## Ribosomal_L16 domain-containing protein (A0A287EYB0) in Hordeum vulgare

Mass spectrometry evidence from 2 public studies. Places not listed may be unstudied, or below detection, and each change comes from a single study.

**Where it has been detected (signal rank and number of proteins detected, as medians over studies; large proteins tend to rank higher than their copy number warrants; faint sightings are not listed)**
- shoot  #260 of 1800 (1 study)
- root  #330 of 1900 (1 study)
- root tip  #1200 of 3900 (1 study)

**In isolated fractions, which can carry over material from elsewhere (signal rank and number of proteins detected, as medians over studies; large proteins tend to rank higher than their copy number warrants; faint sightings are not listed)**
- root tip, chromosome-depleted fraction  #110 of 4200 (1 study)
- root tip, chromosomes  #180 of 3400 (1 study)